== PRCP (Lysosomal Pro-X carboxypeptidase), Homo sapiens (entries 1 to 237 of 949) ==

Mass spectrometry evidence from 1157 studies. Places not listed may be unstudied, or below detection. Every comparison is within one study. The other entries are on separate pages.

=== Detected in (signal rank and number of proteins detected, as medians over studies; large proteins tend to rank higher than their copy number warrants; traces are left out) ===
- iPSC-derived endothelial cells; rank 70 of 6700 (1 study)
- cardiac endothelial cells; rank 100 of 8400 (1 study)
- endothelial colony forming cells; rank 100 of 8300 (1 study)
- kidney endothelial cells; rank 110 of 8500 (1 study)
- blood outgrowth endothelial cells; rank 120 of 8300 (1 study)
- liver endothelial cells; rank 120 of 8400 (1 study)
- lung endothelial cells; rank 130 of 8500 (1 study)
- LGG275 astrocytoma cells; rank 120 of 5300 (1 study)
- brain endothelial cells; rank 180 of 8500 (1 study)
- synovial fibroblasts; rank 240 of 6000 (1 study)
- skin tumor; rank 280 of 6500 (1 study)
- patient-derived glioblastoma cells; rank 250 of 4100 (1 study)
- induced hepatocytes; rank 300 of 5900 (1 study)
- adipose tissue mast cells; rank 220 of 3000 (1 study)
- iPSC-derived astrocytes; rank 330 of 6800 (4 studies, 160 to 1200)
- retinal pigment epithelium; rank 360 of 7100 (1 study)
- hepatocyte-like cells; rank 260 of 3300 (1 study)
- umbilical vein endothelial cells; rank 340 of 5400 (5 studies, 260 to 520)
- iPSC-derived retinal pigment epithelium; rank 440 of 7600 (1 study)
- skin mast cells; rank 280 of 2900 (1 study)
- QH cells; rank 330 of 3500 (1 study)
- valve interstitial cells; rank 540 of 7600 (1 study)
- sweat; rank 190 of 920 (2 studies, 190 to 200)
- internal thoracic artery endothelial cells; rank 350 of 3000 (1 study)
- lentoid bodies; rank 670 of 8700 (1 study)
- cultured adipocytes; rank 570 of 6000 (1 study)
- stem cell-derived islets; rank 510 of 4700 (1 study)
- dermal lymphatic endothelial cells; rank 510 of 4600 (1 study)
- blood neutrophils; rank 440 of 3500 (10 studies, middle half 380 to 520)
- aortic endothelial cells; rank 630 of 6100 (2 studies, 210 to 1100)
- pericytes; rank 650 of 6500 (1 study)
- choroid plexus organoids; rank 650 of 6300 (1 study)
- urine; rank 270 of 1100 (11 studies, middle half 180 to 330)
- coronary artery endothelial cells; rank 510 of 3900 (4 studies, 110 to 1100)
- semen; rank 230 of 720 (1 study)
- ReN-derived astrocytes; rank 420 of 2300 (1 study)
- pancreatic β-like cell spheroids; rank 430 of 2400 (1 study)
- 3D bone model; rank 520 of 3300 (1 study)
- astrocytes (Homo sapiens with Human immunodeficiency virus 1 with Severe acute respiratory syndrome coronavirus 2); rank 690 of 5600 (1 study)
- peripheral blood AML blasts; rank 700 of 5500 (1 study)
- AML blasts; rank 720 of 5800 (2 studies, 470 to 960)
- differentiated neurons; rank 540 of 3200 (1 study)
- HUVEC; rank 740 of 6000 (7 studies, 35 to 1900)
- white blood cells; rank 440 of 2100 (2 studies, 290 to 590)
- cortical organoids; rank 670 of 4900 (4 studies, 320 to 1900)
- mature monocyte-derived dendritic cells (Homo sapiens with human herpesvirus 1); rank 590 of 3800 (1 study)
- astrocytes (Homo sapiens with Severe acute respiratory syndrome coronavirus 2); rank 730 of 5600 (1 study)
- iPSC-derived microglia; rank 680 of 4800 (4 studies, 100 to 1700)
- pericytes (Homo sapiens with Human immunodeficiency virus 1 with Severe acute respiratory syndrome coronavirus 2); rank 800 of 6500 (1 study)
- hepatic progenitor cells; rank 580 of 3400 (1 study)
- aqueous humor; rank 390 of 1500 (2 studies, 350 to 440)
- HMC3 cells; rank 910 of 8100 (2 studies, 780 to 1000)
- pelvis bone marrow; rank 750 of 5500 (1 study)
- monocyte-derived mature dendritic cells (Homo sapiens with Human alphaherpesvirus 1); rank 660 of 3900 (1 study)
- iPSC-derived midbrain dopaminergic neurons; rank 890 of 6800 (2 studies, 210 to 1600)
- pericytes (Homo sapiens with Severe acute respiratory syndrome coronavirus 2); rank 870 of 6500 (1 study)
- cerebrospinal fluid; rank 320 of 860 (24 studies, middle half 290 to 410)
- hESC-derived organoids; rank 920 of 7200 (1 study)
- peripheral blood leukemia cells; rank 820 of 5600 (3 studies, 780 to 840)
- MEG-01 cells; rank 940 of 7300 (2 studies, 930 to 940)
- brain microvascular endothelial cells; rank 770 of 4900 (5 studies, 590 to 1700)
- cardiac organoids; rank 810 of 5200 (2 studies, 800 to 810)
- NB4 cells; rank 800 of 4900 (2 studies, 770 to 840)
- NCI-H660 cells; rank 1100 of 9500 (1 study)
- neutrophils; rank 620 of 2900 (5 studies, 290 to 760)
- endothelial cells; rank 770 of 4300 (1 study)
- mobilized peripheral blood CD34+ cells; rank 1100 of 8300 (1 study)
- stratum corneum; rank 720 of 3500 (1 study)
- iPSC-derived macrophages; rank 810 of 4500 (4 studies, 470 to 1900)
- iPSC-derived astrocytes (Homo sapiens with JC polyomavirus); rank 1100 of 7600 (1 study)
- 1411H cells; rank 560 of 2100 (1 study)
- circulating osteoprogenitor cells; rank 660 of 2900 (1 study)
- bone marrow mesenchymal stromal cells; rank 860 of 4800 (2 studies, 340 to 1400)
- placenta barrier model; rank 1000 of 7000 (1 study)
- iPSC-derived neural cells; rank 1100 of 8300 (1 study)
- glioma stem cells; rank 1100 of 7000 (3 studies, 970 to 1200)
- UPMD2 cells; rank 720 of 3200 (1 study)
- cerebral organoids; rank 940 of 5400 (9 studies, middle half 770 to 1300)
- PEO1 cells; rank 1000 of 6300 (1 study)
- monocyte-derived mature dendritic cells (Homo sapiens with Human alphaherpesvirus 2); rank 800 of 3900 (1 study)
- brainstem organoids; rank 710 of 3000 (1 study)
- prostate; rank 660 of 2500 (3 studies, 440 to 3400)
- dermal fibroblasts; rank 980 of 5700 (9 studies, middle half 660 to 1300)
- microglia; rank 1100 of 7200 (1 study)
- AML cells; rank 1000 of 6000 (3 studies, 880 to 1500)
- saliva; rank 370 of 770 (3 studies, 300 to 500)
- pelvis; rank 980 of 5400 (1 study)
- stem cell-derived cardiomyocyte aggregates; rank 840 of 4000 (1 study)
- iPSC-derived cardiomyocyte differentiation culture; rank 880 of 4400 (1 study)
- bone marrow plasma cells; rank 940 of 4900 (2 studies, 870 to 1000)
- brown adipocytes; rank 740 of 3100 (1 study)
- CD34+ hematopoietic stem/progenitor cells; rank 1100 of 7000 (1 study)
- OV231 cells; rank 1200 of 7200 (1 study)
- monocyte-derived macrophages; rank 900 of 4300 (9 studies, middle half 700 to 1200)
- astrocytes; rank 960 of 4800 (2 studies, 620 to 1300)
- adipose-derived stem cells; rank 770 of 3100 (1 study)
- SET-2 cells; rank 1100 of 5900 (1 study)
- iPSC-derived dopaminergic neurons; rank 1300 of 8800 (1 study)
- CHP-212 cells; rank 620 of 1900 (1 study)
- BE(2)-C cells; rank 1200 of 7400 (1 study)
- iPSC-derived podocytes; rank 830 of 3400 (1 study)
- dermal interstitial fluid; rank 510 of 1300 (1 study)
- diffuse intrinsic pontine glioma cells; rank 740 of 2600 (1 study)
- sputum; rank 610 of 1800 (2 studies, 570 to 640)
- OMM2.5 cells; rank 840 of 3400 (1 study)
- gingival fibroblasts (Homo sapiens with Human alphaherpesvirus 1); rank 1000 of 5200 (1 study)
- cortical neurons; rank 680 of 2200 (1 study)
- liver sinusoidal endothelial cells; rank 1200 of 6800 (1 study)
- BEAS-2B cells; rank 1100 of 5100 (2 studies, 880 to 1200)
- HSMM-C3 cells; rank 960 of 4100 (1 study)
- cardiac microtissue; rank 860 of 3300 (1 study)
- blood serum; rank 340 of 520 (1 study)
- CD34+ bone marrow cells; rank 960 of 4100 (1 study)
- bronchoalveolar lavage fluid; rank 670 of 2000 (1 study)
- Ewing sarcoma cells; rank 1300 of 7300 (1 study)
- pancreatic duct-like organoids; rank 1100 of 5200 (2 studies, 260 to 1900)
- brain; rank 1200 of 5700 (2 studies, 890 to 1400)
- cardiac fibroblasts; rank 860 of 3200 (2 studies, 810 to 910)
- monocyte-derived mature dendritic cells; rank 960 of 3900 (1 study)
- glioblastoma cells; rank 1200 of 6400 (5 studies, 590 to 2400)
- low-density neutrophils; rank 880 of 3200 (1 study)
- adrenal medulla; rank 760 of 2400 (1 study)
- kidney tubular epithelial cells; rank 1500 of 9200 (1 study)
- placenta; rank 710 of 2000 (2 studies, 390 to 1000)
- myospheres; rank 790 of 2500 (1 study)
- vertebra bone marrow; rank 1200 of 5400 (1 study)
- coronary artery smooth muscle cells; rank 980 of 3600 (2 studies, 640 to 1300)
- Tig120 fibroblasts; rank 960 of 3500 (1 study)
- midbrain organoids; rank 1100 of 4400 (2 studies, 860 to 1300)
- primary hepatocytes; rank 1200 of 5400 (2 studies, 1200 to 1300)
- blood plasma; rank 500 of 920 (4 studies, 340 to 650)
- paraganglioma; rank 980 of 3500 (1 study)
- prostate tumor orthograft (Homo sapiens with Mus musculus); rank 910 of 3000 (1 study)
- myoblasts; rank 980 of 3400 (1 study)
- skull bone marrow; rank 1100 of 4300 (1 study)
- HFF-1 cells (Homo sapiens with Monkeypox virus); rank 930 of 3000 (1 study)
- differentiated SH-SY5Y cells; rank 620 of 1300 (1 study)
- vertebra; rank 1300 of 5700 (1 study)
- iPSC-derived myoblasts; rank 1300 of 5700 (1 study)
- feces; rank 420 of 610 (1 study)
- HFF-1 cells; rank 1200 of 4700 (4 studies, 1000 to 2100)
- WI-38 cells; rank 860 of 2500 (1 study)
- OECM-1 cells; rank 1400 of 6700 (1 study)
- monocytes (Homo sapiens with Zika virus); rank 920 of 2800 (1 study)
- neural progenitor cells; rank 1400 of 6500 (4 studies, 910 to 2300)
- ML-2 cells; rank 1300 of 5800 (1 study)
- sperm; rank 1100 of 4000 (7 studies, 350 to 2400)
- myoblasts (Homo sapiens with Zika virus); rank 1000 of 3300 (1 study)
- HBLAK cells; rank 860 of 2400 (1 study)
- pluripotent stem cell-derived neurons; rank 1100 of 4100 (1 study)
- iPSC-derived cardiac cells; rank 1400 of 6800 (1 study)
- iPSC-derived midbrain progenitor cells; rank 1400 of 6700 (1 study)
- bone marrow stromal cells; rank 930 of 2800 (2 studies, 780 to 1100)
- SK-N-SH cells; rank 1000 of 3300 (1 study)
- bone marrow leukemic blasts; rank 820 of 2200 (1 study)
- brainstem; rank 1100 of 4000 (1 study)
- tumor-associated macrophages; rank 1200 of 4700 (2 studies, 910 to 1500)
- epidermis; rank 570 of 1000 (1 study)
- leukemic stem/progenitor cells; rank 1600 of 7800 (1 study)
- skeletal muscle myotubes; rank 1000 of 3400 (2 studies, 880 to 1200)
- vertebral bone marrow; rank 490 of 760 (1 study)
- induced pluripotent stem cells; rank 1500 of 7200 (19 studies, middle half 1100 to 2100)
- bone marrow mesenchymal progenitor cells; rank 1000 of 3500 (1 study)
- monocyte-derived dendritic cells; rank 820 of 2100 (1 study)
- brain organoids (Homo sapiens with Oropouche virus); rank 1300 of 5200 (1 study)
- IMR-90 cells; rank 1600 of 7500 (1 study)
- peripheral blood leukocytes; rank 1200 of 4100 (1 study)
- foreskin fibroblasts; rank 990 of 3000 (3 studies, 800 to 2300)
- SH-SY5Y cells; rank 1600 of 7300 (14 studies, middle half 1500 to 2400)
- articular chondrocytes; rank 1500 of 7200 (1 study)
- CD8+ T cell clones; rank 970 of 2800 (1 study)
- HFF-1 cells (Homo sapiens with Human betaherpesvirus 5); rank 1300 of 5100 (1 study)
- ARPE-19 cells; rank 1500 of 6600 (2 studies, 1000 to 1900)
- 2102Ep cells; rank 1000 of 3200 (1 study)
- neural stem cells; rank 1700 of 8400 (2 studies, 1500 to 1900)
- head and neck squamous cell carcinoma tumor; rank 1800 of 9200 (1 study)
- SK-HEP-1 cells; rank 1100 of 3600 (1 study)
- peripheral blood mononuclear cells; rank 1500 of 5900 (5 studies, 1100 to 2400)
- acute myeloid leukemia cells; rank 1200 of 4300 (1 study)
- EA.hy926 cells; rank 1700 of 7900 (2 studies, 1300 to 2100)
- Caco-2 cells; rank 1300 of 4900 (6 studies, 860 to 1900)
- proximal tubular epithelial cells; rank 1500 of 6400 (1 study)
- cholangiocytes; rank 1700 of 7500 (1 study)
- kidney cortex; rank 1300 of 4600 (2 studies, 1200 to 1400)
- intermediate monocytes; rank 1200 of 4100 (1 study)
- cerebellar cortex; rank 750 of 1500 (1 study)
- PLB-985 cells; rank 1500 of 5900 (1 study)
- kidney; rank 1100 of 3100 (8 studies, middle half 790 to 1300)
- granulosa cells; rank 1200 of 4000 (4 studies, 860 to 2000)
- pancreatic stellate cells; rank 1300 of 4200 (1 study)
- MOLM-13 cells; rank 1500 of 5800 (3 studies, 920 to 2700)
- mesangial cells; rank 1600 of 6800 (1 study)
- cervical squamous cell carcinoma cells; rank 1600 of 6300 (1 study)
- iPSC-derived cortical neurons; rank 1500 of 5500 (2 studies, 1200 to 1800)
- thyroid gland; rank 1300 of 4100 (2 studies, 960 to 1600)
- differentiated neural progenitor cells; rank 1500 of 5900 (1 study)
- C3A cells; rank 1200 of 3400 (1 study)
- NCH82 cells; rank 1000 of 2600 (1 study)
- olfactory mucosa; rank 1200 of 3300 (1 study)
- aortic smooth muscle cells; rank 1500 of 5300 (1 study)
- hepatic stellate cells; rank 1600 of 6400 (1 study)
- skin fibroblasts; rank 1300 of 4100 (9 studies, middle half 800 to 1800)
- pancreatic tumor; rank 1800 of 8200 (2 studies, 1600 to 2100)
- NCI-H292 cells; rank 1600 of 6000 (1 study)
- myotubes; rank 1200 of 3700 (2 studies, 1200 to 1300)
- CHLA-266 cells; rank 1100 of 2700 (1 study)
- kidney organoids; rank 1300 of 3800 (2 studies, 1000 to 1500)
- prostate cancer cells; rank 1900 of 8400 (2 studies, 1700 to 2100)
- iPSC-derived cardioids; rank 1400 of 4600 (1 study)
- iPSC-derived cardiomyocytes; rank 1600 of 6100 (6 studies, 620 to 2000)
- mature monocyte-derived dendritic cells; rank 1300 of 3800 (1 study)
- OMM2.3 cells; rank 1200 of 3300 (1 study)
- menstrual blood-derived mesenchymal stem cells; rank 740 of 1300 (1 study)
- high-grade glioma; rank 1400 of 4600 (1 study)
- HAP1 cells; rank 1700 of 7000 (12 studies, middle half 1300 to 2300)
- NT2-D1 cells; rank 1400 of 4800 (1 study)
- ME-1 cells; rank 1600 of 5800 (1 study)
- MNT-1 cells; rank 1600 of 5800 (2 studies, 1500 to 1600)
- HepaRG cells; rank 980 of 2200 (3 studies, 710 to 1100)
- adrenal gland; rank 1700 of 6300 (3 studies, 1500 to 1800)
- KGN cells; rank 1300 of 4100 (3 studies, 1100 to 1800)
- prostate cancer organoids; rank 1800 of 7100 (1 study)
- tubulointerstitium; rank 760 of 1300 (1 study)
- SK-N-SH cells (Homo sapiens with Japanese encephalitis virus); rank 1200 of 3200 (1 study)
- RH36 cells; rank 1400 of 4300 (1 study)
- HEK293 Flp-In cells; rank 2000 of 8400 (1 study)
- NCI-H1975 cells; rank 1900 of 7900 (1 study)
- chronic lymphocytic leukemia cells; rank 1300 of 3800 (3 studies, 1200 to 1800)
- iPS cells; rank 1300 of 3800 (4 studies, 1100 to 2600)
- cytotrophoblast progenitor cells; rank 1200 of 2900 (1 study)
- surgical drain fluid; rank 900 of 1700 (1 study)
- SK-N-SH cells (Homo sapiens with West Nile virus); rank 1200 of 3200 (1 study)
- fibroblasts (Homo sapiens with Human betaherpesvirus 5); rank 1800 of 6900 (1 study)
- mature monocyte-derived dendritic cells (Homo sapiens with human herpesvirus 2); rank 1400 of 3800 (1 study)
- HepAD38 cells; rank 1500 of 4400 (1 study)
- VCaP cells; rank 1800 of 6300 (2 studies, 1600 to 1900)
- MUTZ-3 cells; rank 1400 of 4200 (1 study)